Title: Glycine max LOC100499973, Bet v I/Major latex protein domain-containing protein

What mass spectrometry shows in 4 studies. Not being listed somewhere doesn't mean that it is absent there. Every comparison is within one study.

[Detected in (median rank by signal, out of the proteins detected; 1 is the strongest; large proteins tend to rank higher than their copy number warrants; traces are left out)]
leaf | no. 490 of 4500 (2 studies, 420 to 550)
radicle | no. 420 of 3100 (1 study)
root | no. 560 of 5500 (1 study)

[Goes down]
flooding (2 days) vs non-flooded, in wild type — roots including hypocotyl of 4-day-old soybean seedlings, cultivar Enrei — 1.8x (n=3)